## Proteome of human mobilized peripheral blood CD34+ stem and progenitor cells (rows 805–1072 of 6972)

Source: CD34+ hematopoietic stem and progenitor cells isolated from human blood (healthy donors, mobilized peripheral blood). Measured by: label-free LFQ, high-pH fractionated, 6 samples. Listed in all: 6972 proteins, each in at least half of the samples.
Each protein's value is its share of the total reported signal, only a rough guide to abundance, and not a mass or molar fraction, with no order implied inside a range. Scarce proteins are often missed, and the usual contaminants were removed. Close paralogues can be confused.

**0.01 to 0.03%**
gene	accession	description
ABHD10	Q9NUJ1	Palmitoyl-protein thioesterase ABHD10, mitochondrial
ACO1	P21399	Cytoplasmic aconitate hydratase
ACTL6A	O96019	Actin-like protein 6A
ADA	P00813	Adenosine deaminase
ADK	P55263	Adenosine kinase
ADNP	Q9H2P0	Activity-dependent neuroprotector homeobox protein
ADSL	P30566	Adenylosuccinate lyase
ADSS2	P30520	Adenylosuccinate synthetase isozyme 2
AFG3L2	Q9Y4W6	Mitochondrial inner membrane m-AAA protease component AFG3L2
AHSA1	O95433	Activator of 90 kDa heat shock protein ATPase homolog 1
AIMP1	Q12904	Aminoacyl tRNA synthase complex-interacting multifunctional protein 1
AIMP2	Q13155	Aminoacyl tRNA synthase complex-interacting multifunctional protein 2
AK3	Q9UIJ7	GTP:AMP phosphotransferase AK3, mitochondrial
ALDH16A1	Q8IZ83	Aldehyde dehydrogenase family 16 member A1
ALDH5A1	P51649	Succinate-semialdehyde dehydrogenase, mitochondrial
ALDH6A1	Q02252	Methylmalonate-semialdehyde/malonate-semialdehyde dehydrogenase [acylating], mitochondrial
ANXA3	P12429	Annexin A3
AP2M1	Q96CW1	AP-2 complex subunit mu
APEH	P13798	Acylamino-acid-releasing enzyme
APPL1	Q9UKG1	DCC-interacting protein 13-alpha
ARHGAP1	Q07960	Rho GTPase-activating protein 1
ARHGAP25	P42331	Rho GTPase-activating protein 25
ARHGEF6	Q15052	Rho guanine nucleotide exchange factor 6
ATP2A3	Q93084	Sarcoplasmic/endoplasmic reticulum calcium ATPase 3
ATP5PD	O75947	ATP synthase peripheral stalk subunit d, mitochondrial
ATP5PF	P18859	ATP synthase peripheral stalk subunit F6, mitochondrial
ATP6V1G1	O75348	V-type proton ATPase subunit G 1
ATXN2L	Q8WWM7	Ataxin-2-like protein
BACC1	Q8IXM2	BPTF-associated chromatin complex component 1
BASP1	P80723	Brain acid soluble protein 1
BIN2	Q9UBW5	Bridging integrator 2
BLMH	Q13867	Bleomycin hydrolase
BOD1L1	Q8NFC6	Biorientation of chromosomes in cell division protein 1-like 1
BOLA2	Q9H3K6	BolA-like protein 2
BTF3	P20290	Transcription factor BTF3
C1QBP	Q07021	Complement component 1 Q subcomponent-binding protein, mitochondrial
CAPRIN1	Q14444	Caprin-1
CAST	P20810	Calpastatin
CBX5	P45973	Chromobox protein homolog 5
CD44	P16070	CD44 antigen
CDK6	Q00534	Cyclin-dependent kinase 6
CLIC4	Q9Y696	Chloride intracellular channel protein 4
CLINT1	Q14677	Clathrin interactor 1
COX4I1	P13073	Cytochrome c oxidase subunit 4 isoform 1, mitochondrial
CPNE1	Q99829	Copine-1
CPNE3	O75131	Copine-3
CPSF6	Q16630	Cleavage and polyadenylation specificity factor subunit 6
CPT2	P23786	Carnitine O-palmitoyltransferase 2, mitochondrial
CSDE1	O75534	Cold shock domain-containing protein E1
CSK	P41240	Tyrosine-protein kinase CSK
CTCF	P49711	Transcriptional repressor CTCF
CTSB	P07858	Cathepsin B
CTSG	P08311	Cathepsin G
CTSZ	Q9UBR2	Cathepsin Z
CUL3	Q13618	Cullin-3
CYB5R3	P00387	NADH-cytochrome b5 reductase 3
CYRIB	Q9NUQ9	CYFIP-related Rac1 interactor B
DDOST	P39656	Dolichyl-diphosphooligosaccharide--protein glycosyltransferase 48 kDa subunit
DDX19A	Q9NUU7	ATP-dependent RNA helicase DDX19A
DNAJA1	P31689	DnaJ homolog subfamily A member 1
DNMT1	P26358	DNA (cytosine-5)-methyltransferase 1
DOCK11	Q5JSL3	Dedicator of cytokinesis protein 11
DPP3	Q9NY33	Dipeptidyl peptidase 3
DPP7	Q9UHL4	Dipeptidyl peptidase 2
DPYD	Q12882	Dihydropyrimidine dehydrogenase [NADP(+)]
DSTN	P60981	Destrin
DYNLL1	P63167	Dynein light chain 1, cytoplasmic
EDC4	Q6P2E9	Enhancer of mRNA-decapping protein 4
EHD1	Q9H4M9	EH domain-containing protein 1
EIF2A	Q9BY44	Eukaryotic translation initiation factor 2A
EIF2S1	P05198	Eukaryotic translation initiation factor 2 subunit 1
EIF3D	O15371	Eukaryotic translation initiation factor 3 subunit D
EIF3E	P60228	Eukaryotic translation initiation factor 3 subunit E
EIF3F	O00303	Eukaryotic translation initiation factor 3 subunit F
EIF3G	O75821	Eukaryotic translation initiation factor 3 subunit G
EIF3H	O15372	Eukaryotic translation initiation factor 3 subunit H
EIF3L	Q9Y262	Eukaryotic translation initiation factor 3 subunit L
EIF4B	P23588	Eukaryotic translation initiation factor 4B
EIF5	P55010	Eukaryotic translation initiation factor 5
ELANE	P08246	Neutrophil elastase
ERAP1	Q9NZ08	Endoplasmic reticulum aminopeptidase 1
ESYT2	A0FGR8	Extended synaptotagmin-2
ETF1	P62495	Eukaryotic peptide chain release factor subunit 1
ETHE1	O95571	Persulfide dioxygenase ETHE1, mitochondrial
EXOSC10	Q01780	Exosome complex component 10
F13A1	P00488	Coagulation factor XIII A chain
FAH	P16930	Fumarylacetoacetase
FAM98B	Q52LJ0	Protein FAM98B
FDPS	P14324	Farnesyl pyrophosphate synthase
FLOT2	Q14254	Flotillin-2
FMNL1	O95466	Formin-like protein 1
FNBP1	Q96RU3	Formin-binding protein 1
FUBP3	Q96I24	Far upstream element-binding protein 3
GBE1	Q04446	1,4-alpha-glucan-branching enzyme
GGCT	O75223	Gamma-glutamylcyclotransferase
GIT2	Q14161	ARF GTPase-activating protein GIT2
GLRX	P35754	Glutaredoxin-1
GOLGB1	Q14789	Golgin subfamily B member 1
GOT1	P17174	Aspartate aminotransferase, cytoplasmic
GRK2	P25098	Beta-adrenergic receptor kinase 1
HARS1	P12081	Histidine--tRNA ligase, cytoplasmic
HEXB	P07686	Beta-hexosaminidase subunit beta
HLA-B	P01889	HLA class I histocompatibility antigen, B alpha chain
HMGN2	P05204	Non-histone chromosomal protein HMG-17
HPRT1	P00492	Hypoxanthine-guanine phosphoribosyltransferase
HTATSF1	O43719	17S U2 SnRNP complex component HTATSF1
IARS2	Q9NSE4	Isoleucine--tRNA ligase, mitochondrial
IGF2BP2	Q9Y6M1	Insulin-like growth factor 2 mRNA-binding protein 2
IRF2BP2	Q7Z5L9	Interferon regulatory factor 2-binding protein 2
KCNAB2	Q13303	Voltage-gated potassium channel subunit beta-2
KDM3B	Q7LBC6	Lysine-specific demethylase 3B
KPNA4	O00629	Importin subunit alpha-3
LARP1	Q6PKG0	La-related protein 1
LIG3	P49916	DNA ligase 3
LIMS1	P48059	LIM and senescent cell antigen-like-containing domain protein 1
LSP1	P33241	Lymphocyte-specific protein 1
LUC7L3	O95232	Luc7-like protein 3
MANF	P55145	Mesencephalic astrocyte-derived neurotrophic factor
MAP2K1	Q02750	Dual specificity mitogen-activated protein kinase kinase 1
MAPK14	Q16539	Mitogen-activated protein kinase 14
MAT2B	Q9NZL9	Methionine adenosyltransferase 2 subunit beta
MCCC1	Q96RQ3	Methylcrotonoyl-CoA carboxylase subunit alpha, mitochondrial
MCCC2	Q9HCC0	Methylcrotonoyl-CoA carboxylase beta chain, mitochondrial
MKI67	P46013	Proliferation marker protein Ki-67
MRPL12	P52815	Large ribosomal subunit protein bL12m
MTREX	P42285	Exosome RNA helicase MTR4
MYBBP1A	Q9BQG0	Myb-binding protein 1A
MYCBP2	O75592	E3 ubiquitin-protein ligase MYCBP2
MYDGF	Q969H8	Myeloid-derived growth factor
MYL12B/MYL12A	O14950	Myosin regulatory light chain 12B
NAA15	Q9BXJ9	N-alpha-acetyltransferase 15, NatA auxiliary subunit
NAMPT	P43490	Nicotinamide phosphoribosyltransferase
NAPA	P54920	Alpha-soluble NSF attachment protein
NAPRT	Q6XQN6	Nicotinate phosphoribosyltransferase
NARS1	O43776	Asparagine--tRNA ligase, cytoplasmic
NAT10	Q9H0A0	RNA cytidine acetyltransferase
NCKAP1L	P55160	Nck-associated protein 1-like
NDUFV1	P49821	NADH dehydrogenase [ubiquinone] flavoprotein 1, mitochondrial
NEK9	Q8TD19	Serine/threonine-protein kinase Nek9
NFKB1	P19838	Nuclear factor NF-kappa-B p105 subunit
NIPSNAP1	Q9BPW8	Protein NipSnap homolog 1
NOP2	P46087	28S rRNA (cytosine(4447)-C(5))-methyltransferase
NUDC	Q9Y266	Nuclear migration protein nudC
NUDT21	O43809	Cleavage and polyadenylation specificity factor subunit 5
NUP153	P49790	Nuclear pore complex protein Nup153
NUP210	Q8TEM1	Nuclear pore membrane glycoprotein 210
NUP214	P35658	Nuclear pore complex protein Nup214
NUP93	Q8N1F7	Nuclear pore complex protein Nup93
NUP98	P52948	Nuclear pore complex protein Nup98-Nup96
NUTF2	P61970	Nuclear transport factor 2
OTUB1	Q96FW1	Ubiquitin thioesterase OTUB1
PDAP1	Q13442	28 kDa heat- and acid-stable phosphoprotein
PDHB	P11177	Pyruvate dehydrogenase E1 component subunit beta, mitochondrial
PDLIM1	O00151	PDZ and LIM domain protein 1
PFDN2	Q9UHV9	Prefoldin subunit 2
PHF5A	Q7RTV0	PHD finger-like domain-containing protein 5A
PITRM1	Q5JRX3	Presequence protease, mitochondrial
PLCG2	P16885	1-phosphatidylinositol 4,5-bisphosphate phosphodiesterase gamma-2
POLDIP3	Q9BY77	Polymerase delta-interacting protein 3
PPID	Q08752	Peptidyl-prolyl cis-trans isomerase D
PPP1R7	Q15435	Protein phosphatase 1 regulatory subunit 7
PPT1	P50897	Palmitoyl-protein thioesterase 1
PREP	P48147	Prolyl endopeptidase
PRKAR2A	P13861	cAMP-dependent protein kinase type II-alpha regulatory subunit
PRKCB	P05771	Protein kinase C beta type
PRMT1	Q99873	Protein arginine N-methyltransferase 1
PRP4K	Q13523	Serine/threonine-protein kinase PRP4 homolog
PRPF31	Q8WWY3	U4/U6 small nuclear ribonucleoprotein Prp31
PRPF40A	O75400	Pre-mRNA-processing factor 40 homolog A
PRPS1	P60891	Ribose-phosphate pyrophosphokinase 1
PSMB10	P40306	Proteasome subunit beta type-10
PSMB2	P49721	Proteasome subunit beta type-2
PSMD10	O75832	26S proteasome non-ATPase regulatory subunit 10
PSMD12	O00232	26S proteasome non-ATPase regulatory subunit 12
PSMD4	P55036	26S proteasome non-ATPase regulatory subunit 4
PSMD6	Q15008	26S proteasome non-ATPase regulatory subunit 6
QARS1	P47897	Glutamine--tRNA ligase
RAE1	P78406	mRNA export factor RAE1
RANBP1	P43487	Ran-specific GTPase-activating protein
RANBP3	Q9H6Z4	Ran-binding protein 3
RAVER1	Q8IY67	Ribonucleoprotein PTB-binding 1
RB1CC1	Q8TDY2	RB1-inducible coiled-coil protein 1
RBM25	P49756	RNA-binding protein 25
RBM39	Q14498	RNA-binding protein 39
RCC1	P18754	Regulator of chromosome condensation
RHOG	P84095	Rho-related GTP-binding protein RhoG
RNASEH2B	Q5TBB1	Ribonuclease H2 subunit B
RNF213	Q63HN8	E3 ubiquitin-protein ligase RNF213
RNPEP	Q9H4A4	Aminopeptidase B
RO60	P10155	RNA-binding protein RO60
ROCK1	Q13464	Rho-associated protein kinase 1
RPA2	P15927	Replication protein A 32 kDa subunit
RPS29	P62273	Small ribosomal subunit protein uS14
RUFY1	Q96T51	RUN and FYVE domain-containing protein 1
SAFB	Q15424	Scaffold attachment factor B1
SAP18	O00422	Histone deacetylase complex subunit SAP18
SARS1	P49591	Serine--tRNA ligase, cytoplasmic
SART1	O43290	U4/U6.U5 tri-snRNP-associated protein 1
SCCPDH	Q8NBX0	Saccharopine dehydrogenase-like oxidoreductase
SCRN1	Q12765	Secernin-1
SF3A2	Q15428	Splicing factor 3A subunit 2
SF3B5	Q9BWJ5	Splicing factor 3B subunit 5
SFXN1	Q9H9B4	Sideroflexin-1
SGTA	O43765	Small glutamine-rich tetratricopeptide repeat-containing protein alpha
SIN3A	Q96ST3	Paired amphipathic helix protein Sin3a
SKP1	P63208	S-phase kinase-associated protein 1
SLC25A5	P05141	ADP/ATP translocase 2
SMARCD2	Q92925	SWI/SNF-related matrix-associated actin-dependent regulator of chromatin subfamily D member 2
SMARCE1	Q969G3	SWI/SNF-related matrix-associated actin-dependent regulator of chromatin subfamily E member 1
SMC2	O95347	Structural maintenance of chromosomes protein 2
SNRNP40	Q96DI7	U5 small nuclear ribonucleoprotein 40 kDa protein
SNRPG/SNRPGP15	P62308	Small nuclear ribonucleoprotein G
SNW1	Q13573	SNW domain-containing protein 1
SNX3	O60493	Sorting nexin-3
SNX5	Q9Y5X3	Sorting nexin-5
SNX6	Q9UNH7	Sorting nexin-6
SON	P18583	Protein SON
SORD	Q00796	Sorbitol dehydrogenase
SQOR	Q9Y6N5	Sulfide:quinone oxidoreductase, mitochondrial
SRP72	O76094	Signal recognition particle subunit SRP72
SRSF4	Q08170	Serine/arginine-rich splicing factor 4
SRSF6	Q13247	Serine/arginine-rich splicing factor 6
SRSF9	Q13242	Serine/arginine-rich splicing factor 9
SSRP1	Q08945	FACT complex subunit SSRP1
STIM1	Q13586	Stromal interaction molecule 1
STOML2	Q9UJZ1	Stomatin-like protein 2, mitochondrial
STRAP	Q9Y3F4	Serine-threonine kinase receptor-associated protein
STXBP2	Q15833	Syntaxin-binding protein 2
SUCLG1	P53597	Succinate--CoA ligase [ADP/GDP-forming] subunit alpha, mitochondrial
SUN2	Q9UH99	SUN domain-containing protein 2
SWAP70	Q9UH65	Switch-associated protein 70
TBCB	Q99426	Tubulin-folding cofactor B
TFAM	Q00059	Transcription factor A, mitochondrial
THOP1	P52888	Thimet oligopeptidase
THUMPD1	Q9NXG2	THUMP domain-containing protein 1
THYN1	Q9P016	Thymocyte nuclear protein 1
TKFC	Q3LXA3	Triokinase/FMN cyclase
TMOD3	Q9NYL9	Tropomodulin-3
TNPO1	Q92973	Transportin-1
TOMM70	O94826	Mitochondrial import receptor subunit TOM70
TOR1AIP1	Q5JTV8	Torsin-1A-interacting protein 1
TP53BP1	Q12888	TP53-binding protein 1
TPM4	P67936	Tropomyosin alpha-4 chain
TPP1	O14773	Tripeptidyl-peptidase 1
TPT1	P13693	Translationally-controlled tumor protein
TRIT1	Q9H3H1	tRNA dimethylallyltransferase
TWF2	Q6IBS0	Twinfilin-2
U2AF1	Q01081	Splicing factor U2AF 35 kDa subunit
U2SURP	O15042	U2 snRNP-associated SURP motif-containing protein
UBA3	Q8TBC4	NEDD8-activating enzyme E1 catalytic subunit
UBAP2L	Q14157	Ubiquitin-associated protein 2-like
UBE2V2	Q15819	Ubiquitin-conjugating enzyme E2 variant 2
UCHL1	P09936	Ubiquitin carboxyl-terminal hydrolase isozyme L1
UGDH	O60701	UDP-glucose 6-dehydrogenase
UMPS	P11172	Uridine 5'-monophosphate synthase
UNC13D	Q70J99	Protein unc-13 homolog D
UQCRFS1	P47985	Cytochrome b-c1 complex subunit Rieske, mitochondrial
UQCRH	P07919	Cytochrome b-c1 complex subunit 6, mitochondrial
UTRN	P46939	Utrophin
VPS29	Q9UBQ0	Vacuolar protein sorting-associated protein 29
VPS4A	Q9UN37	Vacuolar protein sorting-associated protein 4A
WAS	P42768	Actin nucleation-promoting factor WAS
WDR5	P61964	WD repeat-containing protein 5
XPNPEP1	Q9NQW7	Xaa-Pro aminopeptidase 1
ZC3H11A	O75152	Zinc finger CCCH domain-containing protein 11A
ZC3HAV1	Q7Z2W4	Zinc finger CCCH-type antiviral protein 1
ZNF22	P17026	Zinc finger protein 22
ZNF638	Q14966	Zinc finger protein 638